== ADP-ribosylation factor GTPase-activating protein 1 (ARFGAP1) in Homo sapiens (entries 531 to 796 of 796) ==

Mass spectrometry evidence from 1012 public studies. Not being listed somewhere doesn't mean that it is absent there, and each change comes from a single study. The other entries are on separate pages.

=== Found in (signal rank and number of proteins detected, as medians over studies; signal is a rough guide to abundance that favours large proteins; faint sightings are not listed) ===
testis; no. 2800 of 5700 (1 study)
bladder cancer cell lines; no. 2600 of 4900 (1 study)
LUHMES cells; no. 2600 of 4700 (2 studies, 1800 to 3400)
RS4;11 cells; no. 2900 of 5800 (1 study)
right atrium; no. 2700 of 5200 (1 study)
pancreatic stellate cells; no. 2500 of 4200 (1 study)
OE33 cells; no. 2300 of 3700 (1 study)
THP-1 cells (Homo sapiens with Mycobacterium marinum); no. 2100 of 3100 (1 study)
AML cells; no. 2900 of 5800 (4 studies, 2100 to 3700)
OCI-AML3 cells; no. 2700 of 5100 (2 studies)
HSB-2 cells; no. 2200 of 3300 (1 study)
DKFZ-BT40 cells; no. 2900 of 5600 (1 study)
CD34+ hematopoietic stem/progenitor cells; no. 3200 of 7000 (1 study)
neurons; no. 2900 of 5800 (1 study)
MDA-MB-415 cells; no. 2500 of 4000 (1 study)
H4 cells; no. 2800 of 5100 (1 study)
mature monocyte-derived dendritic cells (Homo sapiens with human herpesvirus 2); no. 2400 of 3800 (1 study)
Kasumi-1 cells; no. 2800 of 5000 (2 studies)
teratoma; no. 2300 of 3400 (1 study)
HEL cells; no. 2900 of 5500 (1 study)
platelets; no. 2300 of 3500 (3 studies, 1700 to 2500)
cultured cancer cells; no. 3600 of 8300 (1 study)
ALL-SIL cells; no. 2300 of 3300 (1 study)
D283 Med cells; no. 3800 of 9600 (1 study)
SET-2 cells; no. 3000 of 5900 (1 study)
liver metastasis; no. 3300 of 7000 (1 study)
bone marrow plasma cells; no. 2800 of 4900 (2 studies, 2100 to 3500)
SKM-1 cells; no. 3100 of 6000 (1 study)
LM2 cells; no. 3400 of 7400 (1 study)
VCaP cells; no. 3200 of 6300 (2 studies, 3100 to 3200)
soleus muscle; no. 3000 of 5800 (1 study)
tumor pericytes; no. 3000 of 5600 (1 study)
tonsil; no. 2800 of 5000 (1 study)
MOLT-16 cells; no. 2300 of 3400 (1 study)
colon goblet cells; no. 3300 of 6800 (1 study)
MelJuSo cells; no. 2900 of 5000 (2 studies, 2100 to 3700)
kidney; no. 3000 of 5400 (2 studies, 2900 to 3100)
pancreatic stroma; no. 3000 of 5300 (1 study)
CD4+ T cells; no. 3600 of 7700 (2 studies, 3200 to 4000)
NBL-S cells; no. 2500 of 3900 (1 study)
mammary epithelial and breast cancer cell lines; no. 2700 of 4300 (1 study)
MUTZ-3 cells; no. 2700 of 4200 (1 study)
ChiPS4 cells; no. 2600 of 3900 (1 study)
macrophages; no. 2600 of 3900 (1 study)
SK-N-BE(2) cells; no. 3300 of 6600 (2 studies, 3300 to 3400)
prostate cancer organoids; no. 3500 of 7100 (1 study)
OCI-Ly1 cells; no. 3700 of 7900 (1 study)
dentate gyrus; no. 2900 of 4900 (1 study)
naive T cells; no. 3100 of 5400 (1 study)
pluripotent stem cells; no. 3200 of 5600 (1 study)
brain organoids (Homo sapiens with Oropouche virus); no. 3100 of 5200 (1 study)
breast; no. 3400 of 6600 (2 studies, 2200 to 4700)
exocrine pancreas parenchyma; no. 3300 of 5900 (1 study)
fibroblasts (Homo sapiens with Human betaherpesvirus 5); no. 3600 of 6900 (1 study)
liver spheroids; no. 3300 of 5900 (1 study)
THP-1 macrophages (Homo sapiens with Vaccinia virus); no. 3700 of 7200 (1 study)
THP-1 cells (Homo sapiens with Semliki Forest virus); no. 3100 of 4900 (1 study)
patient-derived glioblastoma cells; no. 2800 of 4100 (1 study)
hepatocytes; no. 3200 of 5200 (1 study)
SK-N-BE(2) cells (Homo sapiens with Human alphaherpesvirus 3); no. 3300 of 5600 (1 study)
left ventricle; no. 3600 of 6700 (2 studies, 3000 to 4300)
valve interstitial cells; no. 3900 of 7600 (1 study)
HEL92.1.7 cells; no. 3500 of 5800 (1 study)
cervical squamous cell carcinoma cells; no. 3600 of 6300 (1 study)
A549 cells (Homo sapiens with Human adenovirus C serotype 5); no. 3400 of 5600 (1 study)
liver; no. 3500 of 5800 (8 studies, middle half 3100 to 4000)
RPMI-8226 cells; no. 3600 of 6200 (2 studies, 2800 to 4500)
ML-2 cells; no. 3500 of 5800 (1 study)
blood neutrophils; no. 3300 of 5000 (1 study)
QBI-293 cells; no. 3900 of 7000 (1 study)
pleura; no. 3500 of 5500 (1 study)
urinary bladder; no. 3200 of 4600 (1 study)
skin; no. 3200 of 4700 (1 study)
sperm; no. 3400 of 5000 (3 studies, 3200 to 3800)
SCaBER cells; no. 3500 of 5400 (1 study)
kidney tubulointerstitium; no. 4000 of 6800 (1 study)
jejunal mucosa; no. 4000 of 6400 (1 study)
vertebra bone marrow; no. 3700 of 5400 (1 study)
kidney cortex; no. 4000 of 6200 (1 study)
skin tumor; no. 4100 of 6500 (1 study)
pancreas; no. 4000 of 6200 (3 studies, 2700 to 4500)
SEM cells; no. 4800 of 8100 (1 study)
cardiac organoids; no. 4300 of 6600 (1 study)
TEX cells; no. 4500 of 6800 (1 study)

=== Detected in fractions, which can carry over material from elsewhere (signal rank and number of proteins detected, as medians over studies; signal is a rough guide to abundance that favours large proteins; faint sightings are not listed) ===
SUM159PT cells, lipid droplets; no. 110 of 620 (1 study)
THP-1 macrophages, lipid droplets; no. 180 of 1600 (1 study)
P493-6 cells, membranes; no. 330 of 2700 (1 study)
frontal cortex, sarkosyl-insoluble fraction; no. 360 of 2100 (1 study)
hippocampus, RIPA buffer extract; no. 620 of 4200 (1 study)
IMR-90 cells, soluble fraction; no. 820 of 7100 (1 study)
angular gyrus, sarkosyl-insoluble fraction; no. 880 of 7500 (1 study)
SHEP21N cells, membranes; no. 710 of 3200 (1 study)
HEK293 cells, culture medium; no. 650 of 2500 (1 study)
rhabdomyosarcoma cells, membranes; no. 950 of 4500 (1 study)
fibroblasts, cytosol; no. 1100 of 6100 (1 study)
K562 cells, NP-40-soluble fraction; no. 1100 of 5400 (1 study)
fibroblasts, cytosol (Homo sapiens with Murine respirovirus); no. 1300 of 5900 (1 study)
U2OS cells, mitochondria-enriched membranes; no. 1100 of 3900 (1 study)
cerebral cortex, synaptoneurosomes; no. 1500 of 5400 (1 study)
spinal cord, synaptoneurosomes; no. 1500 of 5500 (1 study)
HEK293F cells, cytoplasm; no. 1700 of 5700 (1 study)
fibroblasts, organelles (Homo sapiens with Murine respirovirus); no. 2000 of 6700 (1 study)

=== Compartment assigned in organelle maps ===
cytosol; U2OS cells, NCI-H727 cells, SGBS adipocytes, SGBS preadipocytes
endoplasmic reticulum (UniProt gives cytoplasm and Golgi); A549 cells

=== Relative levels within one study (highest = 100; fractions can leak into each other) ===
SK-BR-3 cells 100, MCF7 cells 97, HCC1937 cells 74, HCC1569 cells 71, down to HCC1954 cells 57
MCF7 cells 100, MDA-MB-157 cells 98, SUM149PT cells 88, BT-20 cells 83, down to CAL-51 cells 56
liver sinusoidal endothelial cells 100, hepatic stellate cells 75, hepatocytes 27, Kupffer cells 20
HT-29 cells 100, induced pluripotent stem cells 69, RKO cells 57
UT-7 cells 100, ME-1 cells 94, PL-21 cells 94, MM6 cells 83, down to HEL92.1.7 cells 33
SK-MEL-3 cells 100, G-361 cells 71, SK-MEL-1 cells 64, A375 cells 57, down to SH-4 cells 38
fractions of trophectoderm stem cells: whole 100, nanovesicles 70, extracellular vesicles 29
vertebra 100, pelvis 47
U2OS cells 100, RPE1 cells 48, HEK293T cells 38, HCT116 cells 35
SNU-182 cells 100, SNU-387 cells 82, HuH-6 cells 76, HepG2 cells 61, down to HLF cells 30
MCF7 cells 100, SK-MEL-147 cells 83, NCI-H2030 cells 67, SK-MEL-2 cells 62, down to A431 cells 32
SW1990 cells 100, AsPC-1 cells 79, PANC-1 cells 76, Panc 10.05 cells 61, down to MIA PaCa-2 cells 38
SNU-182 cells 100, SNU-387 cells 81, Huh-6 cells 76, HepG2 cells 62, down to HLF cells 30
NLF cells 100, SH-SY5Y cells 55, NBL-S cells 40
OVSAHO cells 100, KURAMOCHI cells 94, JHOC-5 cells 85, CaOV3 cells 64, down to A2780 cells 38
fractions of neural stem cells: whole 100, cytosol 90, nucleus 49
fractions of HEK293T cells: REEP5-positive ER membrane vesicles 100, microsomes 49, whole 24

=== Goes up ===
surgically resected breast tissue from patients with triple-negative breast cancer | triple-negative breast tumor vs matched adjacent non-tumor tissue | 2.4x (n=9)
human BT-549 breast cancer cells vs human MCF-10A breast epithelial cells | BT-549 triple-negative breast cancer cells vs non-tumorigenic MCF-10A cells | 1.6x (n=9)
human cerebral organoids derived from stem cells | day 120 vs day 0 of differentiation | 1.6x (n=4)
primary chronic lymphocytic leukemia B cells from peripheral blood of patients, cultured ex vivo | 96 h after BCR stimulation vs before stimulation | 1.5x (n=6)
colorectal adenocarcinoma tissue of colorectal cancer patients vs colonic mucosa of colorectal cancer patients | colorectal adenocarcinoma vs matched benign colonic mucosa | 1.5x (n=15)
human HCT116 colorectal cancer cells | CSC-enriched spheroids in serum-free 3D culture vs adherent parental cells in serum-containing medium | 2.7x (n=3)
cytosolic fraction of human HEK293 cells | Tim8b knockout vs wild type, both untreated | 1.5x (n=3)
human HEK293 wild-type cells | hypoxia (1% O2, 1 week) vs normoxia (21% O2) | 1.8x (n=3)
human HT-29 colorectal adenocarcinoma cells | 50 µM mitragynine (24 h) vs DMSO vehicle | 1.8x (n=5)
human hTERT RPE-1 retinal pigment epithelial cells | ionizing radiation-induced senescence vs proliferating cells | 1.5x (n=4)
induced hepatocytes differentiated from human iPSCs in culture vs human induced pluripotent stem cells | induced hepatocytes vs iPSCs, both control | 2.4x (n=5)
human iPSC-derived endothelial cells vs human induced pluripotent stem cells | iPSC-derived endothelial cells (day 21) vs undifferentiated iPSCs | 3.2x (n=3)
human Ff-I01 iPSCs differentiated into hepatocyte-like cells in 2D culture | day 11 of differentiation vs day 0 iPSCs | 1.4x (n=3)
human Ff-I01 iPSCs differentiated into hepatocyte-like cells in 2D culture | day 13 of differentiation vs day 0 iPSCs | 1.7x (n=3)
human Ff-I01 iPSCs differentiated into hepatocyte-like cells in 2D culture | day 17 of differentiation vs day 0 iPSCs | 1.7x (n=2)
human Ff-I01 iPSCs differentiated into hepatocyte-like cells in 2D culture | day 21 of differentiation vs day 0 iPSCs | 2.2x (n=3)
lysosomes isolated by Lyso-IP from human K562 CRISPRi cells (total lysosomal extract) | ATP6V1E1 knockdown vs non-targeting control | 1.4x (n=3)
liver tissue from patients with hepatocellular carcinoma | hepatocellular carcinoma tumor vs adjacent non-tumor tissue | 1.9x (n=124)
lung tissue of non-small cell lung cancer patients | lung tumor vs normal tumor-adjacent tissue | 1.6x (n=25)
human MCF10A cells | TGF-β1 (10 days) vs untreated | 2x (n=2)
human MDA-MB-231 breast cancer cells | palbociclib (7 days) vs DMSO, in serum-containing medium | 1.4x (n=2)
human MDA-MB-231 breast cancer cells | palbociclib (7 days) vs DMSO, serum-free medium for the last 24 h | 1.5x (n=3)
human MDA-MB-231 breast cancer cells vs human MCF-10A breast epithelial cells | MDA-MB-231 triple-negative breast cancer cells vs non-tumorigenic MCF-10A cells | 1.9x (n=9)
Mel-167 circulating melanoma tumor cell line with doxycycline-inducible CTTN shRNA | doxycycline-induced CTTN knockdown vs uninduced | 1.5x (n=3)
monocyte-derived myeloid cells from healthy human blood donors | CAF-induced MDSC vs immature dendritic cells | 1.6x (n=3)
primary human myotubes differentiated in culture from skeletal muscle myoblasts in serum-free medium | day 10 vs day 1 of differentiation, with IGF1 | 2.5x (n=4)
human pancreatic ductal adenocarcinoma cells | JWJ-01-306 (5 days) vs DMSO | 1.6x (n=3)
laser-microdissected cells from formalin-fixed prostate tissue of a patient with signet ring cell carcinoma | signet ring carcinoma cells vs non-cancerous epithelial cells | 2x (n=3)
human U251 glioblastoma cells under continuous temozolomide treatment | temozolomide for 6 days vs untreated | 1.5x (n=5)

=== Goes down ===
human 22Rv1 prostate cancer cells vs human RWPE-1 benign prostate epithelial cells | 22Rv1 prostate cancer cells vs benign RWPE-1 cells, both in MEM | 1.9x (n=3)
primary human brain astrocytes cultured from healthy cortical tissue | HIV-1 and SARS-CoV-2 co-infection vs mock | 1.4x (n=3)
brain tissue from human donors | c9+FTLD-TDP vs healthy control | 2.4x (n=10)
human Daoy medulloblastoma cells | LIN28B siRNA vs non-targeting control siRNA | 1.5x (n=3)
normal human dermal fibroblasts cultured in vitro | conversion into adipocyte-like cells vs non-converted fibroblasts | 1.5x (n=6)
human neocortex-derived neuroepithelial stem cell cultures | 90 days of differentiation vs undifferentiated stem cells | 3x (n=3)
adipocytes differentiated in culture from stromal vascular fraction cells of human subcutaneous adipose tissue | rosiglitazone vs solvent control | 1.5x (n=7)
frontal cortex tissue homogenates from human donors | cerebral amyloid angiopathy vs non-demented controls (Braak 0-3) | 1.9x (n=5)
human HEK293T cells | MG132 vs DMSO in complete medium | 1.8x (n=4)
immature hepatocytes (day 16 of differentiation) derived from human embryonic stem cells | HNF4A DNA-binding domain deletion vs wild type, at day 16 | quantified only in Day 16 WT (n=4)
H9 human embryonic stem cells differentiating into induced neurons by NGN2 induction | day 4 vs day 0 of neuronal differentiation | 1.4x (n=2)
H9 human embryonic stem cells differentiating into induced neurons by NGN2 induction | day 6 vs day 0 of neuronal differentiation | 1.5x (n=2)
H9 human embryonic stem cells differentiating into induced neurons by NGN2 induction | day 8 vs day 0 of neuronal differentiation | 1.3x (n=2)
human iPSC-derived NGN2-induced glial-free excitatory neurons (igNeurons) differentiated from iPSCs | 9 days of differentiation vs undifferentiated iPSCs | 1.6x (n=3)
human iPSC-derived cells carrying doxycycline-inducible NGN2, cultured feeder-free | day 7 of neuronal induction vs undifferentiated iPSCs | 1.6x (n=3)
human iPSC-derived cells carrying doxycycline-inducible NGN2, cultured feeder-free | day 14 of neuronal induction vs undifferentiated iPSCs | 1.5x (n=3)
human iPSC-derived cardiomyocytes | day 60 vs day 5 of maturation, wild type | 4.8x (n=3)
human NGN3-inducible iPSC-derived neurons (NGN3m line) differentiated in culture | day 3 vs day 0 of doxycycline-induced NGN3 differentiation | 1.7x (n=3)
human NGN3-inducible iPSC-derived neurons (NGN3m line) differentiated in culture | day 5 vs day 0 of doxycycline-induced NGN3 differentiation | 1.6x (n=3)
human iPSC-derived (KOLF2.1J) neurons differentiated for 21 days | HSV-1 (MOI 0.1, 5 days) vs mock infection | 1.7x (n=3)
human iPSC-derived (KOLF2.1J) neurons differentiated for 21 days | HSV-1 (MOI 1, 5 days) vs mock infection | 2x (n=3)
human LNCaP prostate cancer cells vs human RWPE-1 benign prostate epithelial cells | LNCaP prostate cancer cells vs benign RWPE-1 cells, both in MEM | 1.5x (n=3)
human MCF7 breast cancer cells | long-term estrogen deprivation vs parental regular medium | 1.6x (n=3)
human ReNcell neural stem cells differentiated into neurons | day 18 vs day 0 of neuronal induction, 3D culture | 1.5x (n=2)
human SH-SY5Y neuroblastoma cells | retinoic acid in 10% FBS for 6 days vs undifferentiated | 1.5x (n=3)
human SW620 colorectal cancer cells | oxaliplatin vs untreated, both with OGT knockdown | quantified only in siOGT (n=3)

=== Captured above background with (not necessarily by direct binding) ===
streptavidin pull-downs from human 16HBE bronchial epithelial cells | CAR-BirA BioID vs control construct | quantified only in CAR-BirA (n=4)
streptavidin pull-downs from human A2780 ovarian cancer cells expressing mycBirA* | mycBirA*-Rab11a vs mycBirA* alone | 2.4x (n=4)
streptavidin pull-downs from human A2780 ovarian cancer cells expressing mycBirA* | mycBirA*-Rab25 vs mycBirA* alone | 2.4x (n=4)
streptavidin pull-downs of biotinylated proteins from human cells expressing TurboID constructs | TurboID-KCNK3 pull-down vs YFP or empty-vector control | 2.9x (n=4)
streptavidin pull-downs from human cells expressing miniTurbo-OPTN-GFP | biotin labeling vs no biotin, both after bafilomycin A1 pretreatment | 5.1x (n=4)
BioID streptavidin pull-downs of BirA*-GR from human Flp-In T-REx 293 cells vs streptavidin pull-downs of BirA* control from human Flp-In T-REx 293 cells | BirA*-GR pull-down vs BirA* alone, both vehicle-treated | 4x (n=2)
streptavidin pull-downs of biotinylated proteins from human Flp-In T-REx 293 cells expressing FLAG-TurboID constructs | FLAG-TurboID-UPF1 vs FLAG-TurboID alone, in SMG7 knockout cells with SMG5 knockdown | quantified only in UPF1 KO+SMG5 KD (n=3)
anti-V5 nanobody pull-downs from Toxoplasma gondii ME49-infected human foreskin fibroblasts | V5-MOSPD2 pull-down vs untagged control pull-down | quantified only in V5-MOSPD2 bait (n=2)
streptavidin pull-downs of biotinylated proteins from human HCT116 cells expressing endogenous miniTurbo fusions | TOM20-miniTurbo BioID vs CPT1A-miniTurbo BioID control | 3.4x (n=2)
Sec61b pull-downs from human HEK293 cells | wild-type Sec61b pull-down vs control pull-down | quantified only in Sec61b WT (n=2)
Sec61b pull-downs from human HEK293 cells | wild-type Sec61b pull-down with ER stress-inducing drug vs control pull-down | quantified only in Sec61b WT + drug (n=2)
streptavidin pull-downs of biotinylated proteins from human HEK293 Flp-In T-REx cells carrying BirA*-FLAG-HDLBP | BirA*-FLAG-HDLBP induced (doxycycline) vs uninduced, both with biotin | quantified only in HDLBP BioID (n=2)
streptavidin pull-downs of biotinylated proteins from human HEK293 Flp-In T-REx cells expressing FLAG-TurboID constructs | RNPS1 C-terminal deletion-TurboID vs NLS-TurboID control | quantified only in RNPS1 DelC (n=4)
streptavidin pull-downs of biotinylated proteins from human HEK293 Flp-In T-REx cells expressing FLAG-TurboID constructs | RNPS1 RRM-TurboID vs NLS-TurboID control | quantified only in RNPS1 RRM (n=4)
streptavidin pull-downs of biotinylated proteins from human HEK293 DPP9 knockout Flp-In T-REx cells | HA-miniTurboID-DPP9 S730A pull-down vs cells without bait, both with thapsigargin | 12x (n=2)
probe-labelling pull-downs from human HEK293 MSR cells | 10 uM Rabazi probe vs 10 uM rabeprazole without azide | 3.9x (n=3)
human 293T cells expressing APEX2 alone or APEX2-tagged ER exit site components | APEX2-SEC23A vs APEX2 alone, in TECPR2 mutant cells | 2.1x (n=4)
streptavidin pull-downs of biotinylated proteins from human HEK-293T cells transduced with lentiviral constructs | TurboID::SQSTM1 pull-down vs TurboID alone | 5.1x (n=4)
BioID2 streptavidin pull-downs from human HEK293T cells | BioID2-LRRK2 pull-down vs BioID2 tag alone | 2.6x (n=9)
streptavidin pull-downs of biotinylated proteins from SGTA-knockout human HepG2 cells expressing BioID2 fusions | wild-type SGTA-BioID2 vs Myc-BioID2 | 2.1x (n=3)
streptavidin pull-downs of biotinylated proteins from human Jurkat T cells | Kv1.3-TurboID fusion pull-down vs non-TurboID control pull-down | quantified only in Kv1.3-TurboID (n=3)
streptavidin pull-downs of biotin-labelled proteins from MALT1-knockout Jurkat cells reconstituted with UltraID constructs | UltraID-MALT1 wild type vs UltraID-P2A-MALT1 control | quantified only in UltraID-MALT1 wt (n=3)
streptavidin BioID pull-downs from human LX-2 hepatic stellate cells | BirA-TAZ pull-down vs BirA empty | 2.5x (n=3)
RIME pull-downs from human MCF-7 cells | ERα pull-down vs IgG, both dTRIM24-treated | quantified only in ER dTRIM24 (n=4)
RIME pull-downs from human MCF7 cells | anti-ER pull-down vs rabbit IgG, both DMSO-treated | 4.7x (n=4)
RIME pull-downs from human MCF7 cells | anti-ER pull-down vs rabbit IgG, both Nutlin-treated | 3.2x (n=4)
streptavidin pull-downs of biotinylated proteins from human U87-MG cells expressing doxycycline-induced MX2 constructs with TurboID | MX2-TurboID fusion vs TurboID released from MX2 (T2A control), no interferon | 2.6x (n=4)
streptavidin pull-downs of biotinylated proteins from human U87-MG cells expressing doxycycline-induced MX2 constructs with TurboID | MX2-TurboID fusion vs TurboID released from MX2 (T2A control), both infected with HSV-1 | 2.2x (n=4)

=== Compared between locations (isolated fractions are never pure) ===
extracellular vesicles isolated by density gradient from postmortem brain tissue of individuals with Alzheimer's disease | density fraction 4 (endo-lysosomal-enriched EVs) vs fraction 1 (plasma membrane-enriched EVs) | 2.4x higher (n=8)
Homo sapiens CD4+ T cells | membrane/organelle fraction vs cytosol, resting cells | 1.5x higher (n=3)
cortical brain tissue of healthy adult humans | isolated cerebral vessels vs bulk cortical tissue | 2.3x lower (n=4)
Homo sapiens | cultured fibroblasts vs cultured keratinocytes | 2.7x higher (n=5)
laser-capture microdissected formalin-fixed lung tissue from humans | fibroblastic foci vs IPF alveoli | 21x lower (n=12)
Homo sapiens | foreskin fibroblasts vs H9 embryonic stem cells | 1.4x higher (n=3)
Homo sapiens | foreskin fibroblasts vs HS980 embryonic stem cells | 1.3x higher (n=3)
Homo sapiens foreskin fibroblasts | nuclear vs cytoplasmic fraction, mock-infected | 6.9x lower (n=3)
Homo sapiens HEK293F cells | nuclear fraction vs cytoplasmic fraction | 2.7x lower (n=4)
human HEK293T cells expressing cleavable epitope-tagged REEP5 | microsomes vs cell lysate | 2x higher (n=3)
Homo sapiens | HT-29 cells vs iPSCs | 1.5x higher (n=3)
Homo sapiens | Huh-7 Lunet hepatoma cells vs HEK293 cells | 1.8x higher (n=4)
Homo sapiens | HUVECs vs iPSCs | 2x higher (n=3)
Homo sapiens | KURAMOCHI vs NIHOVCAR3 cells | 2.2x higher (n=6)
Homo sapiens | liver sinusoidal endothelial cells vs hepatocytes | 3x higher (n=3)
Homo sapiens | MCF-7 vs HEK293 cells | 3.5x higher (n=3)
human neural stem cells | nucleus vs whole cell input | 2x lower (n=4)
human neural stem cells | nucleus vs cytosol | 1.8x lower (n=4)
Homo sapiens | PC3 vs 22RV1 cells, both vehicle controls in full medium | 2x higher (n=2)
Homo sapiens | skull vs pelvis | 1.7x higher (n=15)
Homo sapiens | subacromial bursa vs supraspinatus tendon | 1.3x lower (n=7)
Homo sapiens trophectoderm stem cells | extracellular vesicles vs whole cell lysate | 3.3x lower (n=6)
laser-microdissected formalin-fixed post-mortem human brain tissue | white matter vs cortex in control brain | 15x lower (n=3)

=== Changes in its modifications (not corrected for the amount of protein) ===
K74 GlyGly(K) remnant of ubiquitin and ISG15 conjugation (Q8N6T3): lipid droplets isolated from oleic acid-treated, Mycobacterium tuberculosis-infected human THP-1 macrophages | ISG15 knockdown vs control | 2.9x higher (n=3)
S128 phosphorylation (Q8N6T3): human PANC-1 pancreatic carcinoma cells | vvDD-IL2 vaccinia virus infection vs mock | 1.4x higher (n=4)
S144 phosphorylation (Q8N6T3): human BL-2 Burkitt lymphoma cells | 30 min anti-IgM stimulation vs unstimulated, both with DMSO solvent | 1.8x lower (n=2)
S150 phosphorylation (Q8N6T3): human BL-2 Burkitt lymphoma cells | 30 min anti-IgM stimulation vs unstimulated, both with DMSO solvent | 1.4x lower (n=2)
S150 phosphorylation (Q8N6T3): human ML-1 cells | 10% serum (10 min) vs untreated | 1.9x higher (n=4)
S150 phosphorylation (Q8N6T3): human SW-480 colorectal adenocarcinoma cells | LB-100 (4 µM, 12 h) vs untreated | quantified only in LB-100 (n=4)
S155 phosphorylation (Q8N6T3): human cardiac myocytes (HCM) in culture | 10% serum (10 min) vs untreated | 1.7x higher (n=4)
S155 phosphorylation (Q8N6T3): human ML-1 cells | 10% serum (10 min) vs untreated | 1.6x higher (n=4)
S174 phosphorylation (Q8N6T3): human retinal pigment epithelial cells | okadaic acid vs untreated | 2.1x higher (n=3)
S246 phosphorylation (Q8N6T3): human HaCaT cells | 10% serum (10 min) vs untreated | 12x higher (n=4)
S246 phosphorylation (Q8N6T3): human OVCAR5 ovarian cancer cells | cisplatin for 24 h vs untreated, V5-CT45 cells | 2.2x lower (n=4)
S246 phosphorylation (Q8N6T3): human SW-480 colorectal adenocarcinoma cells | LB-100 (4 µM, 12 h) vs untreated | 1.6x lower (n=4)
S284 phosphorylation (Q8N6T3): human retinal pigment epithelial cells | USP7 inhibitor (2 h) vs untreated | 1.7x lower (n=3)
S284 phosphorylation (Q8N6T3): human retinal pigment epithelial cells | okadaic acid vs untreated | 1.6x lower (n=3)
S304 phosphorylation (Q8N6T3): differentiated human SGBS adipocytes at day 12 | 2 µM rosiglitazone vs solvent control | quantified only in solvent (n=4)
S343 phosphorylation (Q8N6T3): human ACHN kidney cancer cells with RICTOR shRNA | ionizing irradiation vs not irradiated, RICTOR knockdown | 5.7x lower (n=4)
S343 phosphorylation (Q8N6T3): human BL-2 Burkitt lymphoma cells | 30 min anti-IgM stimulation vs unstimulated, both with DMSO solvent | 1.3x higher (n=2)
S343 phosphorylation (Q8N6T3): human OVCAR5 ovarian cancer cells | cisplatin for 24 h vs untreated, V5-CT45 cells | 1.9x lower (n=4)
S343 phosphorylation (Q8N6T3): human pancreatic ductal adenocarcinoma cells | copanlisib plus subasumstat (24 h) vs vehicle control (24 h) | 1.8x lower (n=3)
S343 phosphorylation (Q8N6T3): human SW837 colorectal cancer cells | MRTX1257 (72 h) vs DMSO | 1.4x lower (n=4)
S345 phosphorylation (Q8N6T3): human RPE1 epithelial cells | DYRK1B-SFB overexpression (doxycycline, 36 h) vs DYRK1B control line | 1.8x higher (n=2)
S360 phosphorylation (Q8N6T3): washed blood platelets from healthy adult volunteers | CRP-XL (10 µg/ml, 5 min) vs resting | 1.4x higher (n=5)
S361 phosphorylation (Q8N6T3): human BL-2 Burkitt lymphoma cells | 30 min anti-IgM stimulation vs unstimulated, both with DMSO solvent | 1.4x higher (n=2)
S361 phosphorylation (Q8N6T3): differentiated human SGBS adipocytes at day 12 | 2 µM rosiglitazone vs solvent control | 8.1x higher (n=4)
S361 phosphorylation (Q8N6T3): differentiated human SGBS adipocytes at day 12 vs human SGBS preadipocytes | differentiated adipocytes (solvent) vs preadipocytes | 49x lower (n=4)
S376 phosphorylation (Q8N6T3): human BL-2 Burkitt lymphoma cells | 30 min anti-IgM stimulation vs unstimulated, both with DMSO solvent | 1.5x higher (n=2)
T135 phosphorylation (Q8N6T3): human retinal pigment epithelial cells | USP7 inhibitor (2 h) vs untreated | 1.3x lower (n=3)
T135 phosphorylation (Q8N6T3): human SW-480 colorectal adenocarcinoma cells | LB-100 (4 µM, 12 h) vs untreated | 1.5x higher (n=4)
T189 phosphorylation (Q8N6T3): human BT-474 cells | 10% serum (10 min) vs untreated | 1.6x higher (n=4)
T189 phosphorylation (Q8N6T3): human cardiac myocytes (HCM) in culture | 10% serum (10 min) vs untreated | 2.6x higher (n=4)
T189 phosphorylation (Q8N6T3): human DLD-1 cells | 10% serum (10 min) vs untreated | 1.8x higher (n=4)
T189 phosphorylation (Q8N6T3): human HCT116 cells | Salmonella infection (2 h) vs uninfected | 2.2x lower (n=3)
T189 phosphorylation (Q8N6T3): human ML-1 cells | 10% serum (10 min) vs untreated | 1.6x higher (n=4)
T189 phosphorylation (Q8N6T3): human OVCAR5 ovarian cancer cells | cisplatin for 24 h vs untreated, V5-CT45 cells | 1.9x lower (n=4)
T189 phosphorylation (Q8N6T3): human RPE1 epithelial cells | DYRK1B-SFB overexpression (doxycycline, 36 h) vs DYRK1B control line | 1.9x higher (n=2)
T189 phosphorylation (Q8N6T3): human RPE-1 retinal pigment epithelial cells | DYRK1A(WT)-SFB overexpression vs parental | 2.6x higher (n=4)
T189 phosphorylation (Q8N6T3): human RPE-1 retinal pigment epithelial cells | kinase-dead DYRK1A(K188R)-SFB vs wild-type DYRK1A-SFB overexpression | 1.9x lower (n=4)
T189 phosphorylation (Q8N6T3): differentiated human SGBS adipocytes at day 12 vs human SGBS preadipocytes | differentiated adipocytes (solvent) vs preadipocytes | quantified only in preadipocytes (n=4)
T350 phosphorylation (Q8N6T3): human BL-2 Burkitt lymphoma cells | 30 min anti-IgM stimulation vs unstimulated, both with DMSO solvent | 1.5x higher (n=2)